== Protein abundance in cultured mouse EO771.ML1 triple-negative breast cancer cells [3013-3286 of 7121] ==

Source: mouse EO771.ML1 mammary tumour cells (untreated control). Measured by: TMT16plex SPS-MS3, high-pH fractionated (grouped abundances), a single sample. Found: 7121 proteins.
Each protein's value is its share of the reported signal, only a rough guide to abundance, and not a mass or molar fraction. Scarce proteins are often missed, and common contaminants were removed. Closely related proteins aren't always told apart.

rank	gene	protein name	abundance (ppm)
3013	Znf207	BUB3-interacting and GLEBS motif-containing protein ZNF207	92
3014	Col18a1	Collagen alpha-1(XVIII) chain	92
3015	Usp1	Ubiquitin carboxyl-terminal hydrolase 1	92
3016	Pelp1	Proline, glutamic acid and leucine rich protein 1	92
3017	Uevld	Ubiquitin-conjugating enzyme E2 variant 3	92
3018	Gmfb	Glia maturation factor	92
3019	Map7d1	MAP7 domain-containing protein 1	91
3020	Setd1a	Histone-lysine N-methyltransferase SETD1A	91
3021	Commd6	COMM domain containing 6	91
3022	Gpkow	G-patch domain and KOW motifs-containing protein	91
3023	Arhgap6	Rho GTPase-activating protein 6	91
3024	Tonsl	Nuclear factor of kappa light polypeptide gene enhancer in B-cells inhibitor-like 2	91
3025	Dars2	Aspartate--tRNA ligase, mitochondrial	91
3026	Rpp30	Ribonuclease P protein subunit p30	91
3027	S100a11	Protein S100-A11	91
3028	Ankrd52	Serine/threonine-protein phosphatase 6 regulatory ankyrin repeat subunit C	91
3029	Spty2d1	Protein SPT2 homolog	91
3030	Upf3b	UPF3 regulator of nonsense transcripts homolog B (yeast)	91
3031	Sdf2l1	Stromal cell-derived factor 2-like protein 1	91
3032	Zc3h4	Zinc finger CCCH domain-containing protein 4	91
3033	Snrpb2	U2 small nuclear ribonucleoprotein B''	91
3034	Ppm1a	Protein phosphatase 1A	91
3035	Cemip2	Cell surface hyaluronidase	91
3036	Hmgb3	High mobility group box 3	91
3037	Gle1	mRNA export factor GLE1	91
3038	Tor1a	Torsin-1A	91
3039	Ublcp1	Ubiquitin-like domain-containing CTD phosphatase 1	91
3040	Golim4	Golgi integral membrane protein 4	91
3041	2900026A02Rik	RIKEN cDNA 2900026A02 gene	91
3042	Smap	Small acidic protein	91
3043	Gab1	GRB2-associated-binding protein 1	91
3044	Eif1ax	Eukaryotic translation initiation factor 1A, X-chromosomal	91
3045	Mrps28	Small ribosomal subunit protein bS1m	91
3046	Ddx52	Probable ATP-dependent RNA helicase DDX52	91
3047	Prpf38b	Pre-mRNA-splicing factor 38B	90
3048	Gmppb	Mannose-1-phosphate guanylyltransferase catalytic subunit beta	90
3049	Ints12	Integrator complex subunit 12	90
3050	Cdc45	Uncharacterized protein	90
3051	Akap10	A-kinase anchor protein 10, mitochondrial	90
3052	Atg2a	Autophagy-related protein 2 homolog A	90
3053	Psmd8	26S proteasome non-ATPase regulatory subunit 8	90
3054	Med23	Mediator of RNA polymerase II transcription subunit 23	90
3055	Keap1	Kelch-like ECH-associated protein 1	90
3056	Iws1	Protein IWS1 homolog	90
3057	Ercc4	DNA repair endonuclease XPF	90
3058	Mtch1	Mitochondrial carrier homolog 1	90
3059	Hspbap1	HSPB1-associated protein 1	90
3060	Esco2	N-acetyltransferase ESCO2	90
3061	Mios	GATOR2 complex protein MIOS	90
3062	QNG1	Queuosine 5'-phosphate N-glycosylase/hydrolase	90
3063	Cers5	Ceramide synthase 5	89
3064	Exosc9	Exosome complex component RRP45	89
3065	Prdx4	Peroxiredoxin-4	89
3066	Avl9	Late secretory pathway protein AVL9 homolog	89
3067	Mrpl40	Mitochondrial ribosomal protein L40	89
3068	Pdk1	[Pyruvate dehydrogenase (acetyl-transferring)] kinase isozyme 1, mitochondrial	89
3069	Pex3	Uncharacterized protein	89
3070	Nsdhl	NAD(P) dependent steroid dehydrogenase-like	89
3071	Uck1	Uridine-cytidine kinase 1	89
3072	Zyg11b	Protein zyg-11 homolog B	89
3073	Ncbp3	Nuclear cap-binding protein subunit 3	89
3074	Nek9	MKIAA1995 protein	89
3075	Znf516	Zinc finger protein 516	89
3076	Ssu72	RNA polymerase II subunit A C-terminal domain phosphatase SSU72	89
3077	Synj2	Synaptojanin-2	89
3078	Mgat2	Uncharacterized protein	89
3079	Ptar1	Protein prenyltransferase alpha subunit repeat-containing 1	89
3080	Bles03	UPF0696 protein C11orf68 homolog	89
3081	Gorab	RAB6-interacting golgin	89
3082	Rnf14	E3 ubiquitin-protein ligase RNF14	89
3083	Nsrp1	Nuclear speckle splicing regulatory protein 1	89
3084	Mvb12a	Multivesicular body subunit 12A	89
3085	Tbc1d8b	TBC1 domain family member 8B	88
3086	Hsd17b11	Estradiol 17-beta-dehydrogenase 11	88
3087	Pdlim7	PDZ and LIM domain protein 7	88
3088	Adpgk	ADP-dependent glucokinase	88
3089	Ric8a	Chaperone Ric-8A	88
3090	Vcam1	Vascular cell adhesion molecule 1	88
3091	Ncbp2	Nuclear cap-binding protein subunit 2	88
3092	Sos1	Son of sevenless homolog 1	88
3093	Dcaf7	DDB1- and CUL4-associated factor 7	88
3094	Obi1	ORC ubiquitin ligase 1	88
3095	Sfswap	Splicing factor, suppressor of white-apricot homolog	88
3096	Mtmr6	Phosphatidylinositol-3,5-bisphosphate 3-phosphatase MTMR6	88
3097	Dis3l	DIS3-like exonuclease 1	88
3098	Mical3	[F-actin]-monooxygenase MICAL3	88
3099	Stmn1	Stathmin	88
3100	Arpin	Arpin	88
3101	Slc25a10	Mitochondrial dicarboxylate carrier	88
3102	Tuba8	Tubulin alpha-8 chain	88
3103	Chd1l	Chromodomain-helicase-DNA-binding protein 1-like	88
3104	Ercc3	General transcription and DNA repair factor IIH helicase/translocase subunit XPB	88
3105	Akap12	A kinase (PRKA) anchor protein (Gravin) 12	88
3106	Zbtb11	Zinc finger and BTB domain-containing protein 11	88
3107	Ascc1	Activating signal cointegrator 1 complex subunit 1	88
3108	Aen	Apoptosis-enhancing nuclease	88
3109	Cog7	Conserved oligomeric Golgi complex subunit 7	88
3110	Jade3	Protein Jade-3	88
3111	Pgrmc2	Membrane-associated progesterone receptor component 2	87
3112	Kdm4a	Lysine-specific demethylase 4A	87
3113	Lamtor2	Ragulator complex protein LAMTOR2	87
3114	Pip5k1c	Phosphatidylinositol 4-phosphate 5-kinase type-1 gamma	87
3115	Wdr82	MCG19514, isoform CRA_a	87
3116	Dnaaf10	Dynein axonemal assembly factor 10	87
3117	Stx12	t-SNARE coiled-coil homology domain-containing protein	87
3118	Rab22a	Ras-related protein Rab-22A	87
3119	Ubqln1	Ubiquilin-1	87
3120	Gcdh	Glutaryl-CoA dehydrogenase, mitochondrial	87
3121	Stt3b	Dolichyl-diphosphooligosaccharide--protein glycosyltransferase subunit STT3B	87
3122	Pald1	cDNA sequence X99384	87
3123	Iap	IgE-binding protein	87
3124	Pdp1	[Pyruvate dehydrogenase [acetyl-transferring]]-phosphatase 1, mitochondrial	87
3125	Pdpr	Pyruvate dehydrogenase phosphatase regulatory subunit, mitochondrial	87
3126	Rtf2	Replication termination factor 2	87
3127	Ptgs1	Prostaglandin G/H synthase 1	87
3128	Exoc5	Uncharacterized protein	87
3129	Tor1aip2	Torsin-1A-interacting protein 2	87
3130	Cnot11	CCR4-NOT transcription complex subunit 11	87
3131	Plekha5	Pleckstrin homology domain-containing, family A member 5	87
3132	Ubxn7	UBX domain-containing protein 7	87
3133	Wls	Protein wntless homolog	87
3134	Dctn3	Dynactin subunit 3	87
3135	Crtc2	CREB-regulated transcription coactivator 2	87
3136	Stat5a	Signal transducer and activator of transcription	87
3137	Plekhg3	Pleckstrin homology domain-containing family G member 3	87
3138	Cdk17	Cyclin-dependent kinase 17	87
3139	Gtf2h4	General transcription factor IIH subunit 4	87
3140	Arnt	Aryl hydrocarbon receptor nuclear translocator	87
3141	Git1	ARF GTPase-activating protein GIT1	87
3142	Ppm1f	Protein phosphatase 1F	87
3143	Ahsa2	Activator of 90 kDa heat shock protein ATPase homolog 2	87
3144	Fkbp2	Peptidyl-prolyl cis-trans isomerase FKBP2	87
3145	Prune1	Exopolyphosphatase PRUNE1	87
3146	Cnot3	CCR4-NOT transcription complex subunit 3	87
3147	Prdm2	PR domain-containing 2, with ZNF domain	87
3148	Tm9sf3	Transmembrane 9 superfamily member 3	87
3149	Gopc	Golgi-associated PDZ and coiled-coil motif-containing protein	87
3150	Polk	DNA polymerase kappa	86
3151	Rlig1	RNA ligase 1	86
3152	Camkk1	Calcium/calmodulin-dependent protein kinase kinase 1	86
3153	Emd	Emerin	86
3154	Brd7	Bromodomain-containing protein 7	86
3155	Dennd2a	DENN domain-containing protein 2A	86
3156	Spry4	Protein sprouty homolog 4	86
3157	Abhd12	Lysophosphatidylserine lipase ABHD12	86
3158	Fars2	Phenylalanine--tRNA ligase, mitochondrial	86
3159	Ifitm2	Interferon-induced transmembrane protein 2	86
3160	Klhl22	Kelch-like protein 22	86
3161	Usp28	Ubiquitin carboxyl-terminal hydrolase 28	86
3162	Emc3	ER membrane protein complex subunit 3	86
3163	Pde12	2',5'-phosphodiesterase 12	86
3164	Rpap1	RNA polymerase II-associated protein 1	86
3165	Tpm3	Tropomyosin alpha-3 chain	86
3166	Plekha2	Pleckstrin homology domain-containing family A member 2	86
3167	Atp9b	Phospholipid-transporting ATPase	86
3168	Slc1a5	Amino acid transporter	86
3169	Scaf1	Splicing factor, arginine/serine-rich 19	86
3170	Atg4b	Cysteine protease	86
3171	Morc2a	ATPase MORC2A	86
3172	Vangl1	Vang-like protein 1	86
3173	Fcho2	F-BAR domain only protein 2	85
3174	8030462N17Rik	RIKEN cDNA 8030462N17 gene	85
3175	Atp13a3	Polyamine-transporting ATPase 13A3	85
3176	Nt5dc2	5'-nucleotidase domain-containing 2	85
3177	Poglut1	CAP10 domain-containing protein	85
3178	Ints14	Integrator complex subunit 14	85
3179	Gna13	Guanine nucleotide-binding protein subunit alpha-13	85
3180	Rbm14-rbm4	Predicted gene 21992	85
3181	Nt5dc1	5'-nucleotidase domain-containing protein 1	85
3182	Enoph1	Enolase-phosphatase E1	85
3183	Ampd3	AMP deaminase	85
3184	Ralbp1	RalA-binding protein 1	85
3185	Prmt7	Protein arginine N-methyltransferase 7	85
3186	Ttc4	Tetratricopeptide repeat protein 4	85
3187	Ddx50	ATP-dependent RNA helicase DDX50	85
3188	Ifit3	Interferon-induced protein with tetratricopeptide repeats 3	85
3189	Gnl3l	Guanine nucleotide-binding protein-like 3-like protein	85
3190	Sgcd	Sarcoglycan, delta (Dystrophin-associated glycoprotein)	85
3191	Zfyve16	Zinc finger FYVE domain-containing protein 16	85
3192	Smarcb1	SWI/SNF-related matrix-associated actin-dependent regulator of chromatin subfamily B member 1	85
3193	Sik3	Serine/threonine-protein kinase SIK3	85
3194	Srsf10	RRM domain-containing protein	85
3195	Ssfa2	Protein ITPRID2	85
3196	Cstf1	Cleavage stimulation factor subunit 1	85
3197	Wdr55	WD repeat-containing protein 55	85
3198	Srsf6	Serine/arginine-rich splicing factor 6	85
3199	Psmg1	Proteasome assembly chaperone 1	85
3200	Idi1	Isopentenyl-diphosphate Delta-isomerase 1	85
3201	Bcl10	B-cell leukemia/lymphoma 10	85
3202	Mcat	Malonyl-CoA-acyl carrier protein transacylase, mitochondrial	85
3203	Wdr76	WD repeat-containing protein 76	85
3204	Exoc6b	Exocyst complex component 6B	85
3205	Acp6	Lysophosphatidic acid phosphatase type 6	85
3206	Mkrn2	E3 ubiquitin-protein ligase makorin-2	85
3207	Fgfr1	Fibroblast growth factor receptor 1	85
3208	Zgpat	Zinc finger CCCH-type with G patch domain-containing protein	84
3209	Cox4i1	Cytochrome c oxidase subunit 4 isoform 1, mitochondrial	84
3210	Pepd	Xaa-Pro dipeptidase	84
3211	Mthfd2	Bifunctional methylenetetrahydrofolate dehydrogenase/cyclohydrolase, mitochondrial	84
3212	Tbc1d13	TBC1 domain family member 13	84
3213	Mrps11	Small ribosomal subunit protein uS11m	84
3214	Ythdf1	YTH domain-containing family protein 1	84
3215	Wdr6	tRNA (34-2'-O)-methyltransferase regulator WDR6	84
3216	Csk	Tyrosine-protein kinase CSK	84
3217	Pik3r2	Phosphatidylinositol 3-kinase regulatory subunit beta	84
3218	Psmb1	Proteasome subunit beta	84
3219	Abcb6	ATP-binding cassette sub-family B member 6	84
3220	Atp1a3	Sodium/potassium-transporting ATPase subunit alpha	84
3221	Coa7	Cytochrome c oxidase assembly factor 7	84
3222	Mt1	Metallothionein-1	84
3223	Sorbs1	Sorbin and SH3 domain-containing protein 1	84
3224	Uck2	Uridine-cytidine kinase 2	84
3225	Optn	Optineurin	84
3226	Arl14ep	ARL14 effector protein	84
3227	Tcf12	Transcription factor 12	84
3228	Aspm	Abnormal spindle-like microcephaly-associated protein homolog	84
3229	Pnpla7	Patatin-like phospholipase domain-containing protein 7	84
3230	Epg5	Ectopic P granules protein 5 homolog	84
3231	Mroh1	Maestro heat-like repeat-containing protein family member 1	84
3232	Anapc4	Anaphase-promoting complex subunit 4	84
3233	Nupl2	Nucleoporin-like 2	84
3234	Eif3k	Eukaryotic translation initiation factor 3 subunit K	84
3235	Srcap	Snf2-related CREBBP activator protein	84
3236	Ndrg1	Uncharacterized protein	84
3237	Rbm22	Pre-mRNA-splicing factor RBM22	83
3238	Wbp4	WW domain-binding protein 4	83
3239	Twf2	Twinfilin-2	83
3240	Gltp	GLTP domain-containing protein	83
3241	Irf2bp1	Interferon regulatory factor 2-binding protein 1	83
3242	Arhgap12	Rho GTPase-activating protein 12	83
3243	Suds3	Sin3 histone deacetylase corepressor complex component SDS3	83
3244	Pcid2	Pcid2 protein	83
3245	Gabarapl2	Gamma-aminobutyric acid receptor-associated protein-like 2	83
3246	Tdp2	Tyrosyl-DNA phosphodiesterase 2	83
3247	Abraxas2	BRISC complex subunit Abraxas 2	83
3248	Frmd4a	FERM domain-containing protein 4A	83
3249	Icam1	Ig-like domain-containing protein	83
3250	Tyw5	tRNA wybutosine-synthesizing protein 5	83
3251	Emsy	BRCA2-interacting transcriptional repressor EMSY	83
3252	Pdap1	PDGFA associated protein 1	83
3253	Dynlrb1	Dynein light chain roadblock	83
3254	Bccip	BRCA2 and CDKN1A-interacting protein	83
3255	Mccc1	Methylcrotonoyl-CoA carboxylase subunit alpha, mitochondrial	83
3256	Minpp1	Multiple inositol polyphosphate phosphatase 1	83
3257	Smcr8	Guanine nucleotide exchange protein SMCR8	82
3258	Aarsd1	Alanyl-tRNA editing protein Aarsd1	82
3259	Hnrnpdl	Heterogeneous nuclear ribonucleoprotein D-like	82
3260	Zfc3h1	Zinc finger, C3H1-type-containing	82
3261	Lxn	Latexin	82
3262	Ppil4	Peptidyl-prolyl cis-trans isomerase	82
3263	E2f4	Transcription factor E2F4	82
3264	Smpdl3b	Acid sphingomyelinase-like phosphodiesterase	82
3265	Dgcr8	Microprocessor complex subunit DGCR8	82
3266	Anp32b	Acidic leucine-rich nuclear phosphoprotein 32 family member B	82
3267	Abl2	Tyrosine-protein kinase ABL2	82
3268	Fgfr1op2	FGFR1 oncogene partner 2 homolog	82
3269	Cyld	Ubiquitin carboxyl-terminal hydrolase CYLD	82
3270	Pccb	Propionyl-CoA carboxylase beta chain, mitochondrial	82
3271	Slc38a2	Sodium-coupled neutral amino acid symporter 2	82
3272	Mib1	Mib1 protein	82
3273	Chmp3	Charged multivesicular body protein 3	82
3274	Atp7a	Copper-transporting ATPase 1	82
3275	Selenbp1	Methanethiol oxidase	82
3276	Ptgfrn	MKIAA1436 protein	82
3277	Tubg1	Tubulin gamma-1 chain	82
3278	Dnttip1	Deoxynucleotidyltransferase terminal-interacting protein 1	82
3279	Lrrk1	Leucine-rich repeat serine/threonine-protein kinase 1	82
3280	Nbr1	Next to BRCA1 gene 1 protein	82
3281	Inpp1	Inositol polyphosphate 1-phosphatase	82
3282	Tbcb	Tubulin-folding cofactor B	82
3283	Coq5	2-methoxy-6-polyprenyl-1,4-benzoquinol methylase, mitochondrial	82
3284	Kifbp	KIF-binding protein	82
3285	Katna1	Katanin p60 ATPase-containing subunit A1	81
3286	Ctbp1	C-terminal-binding protein 1	81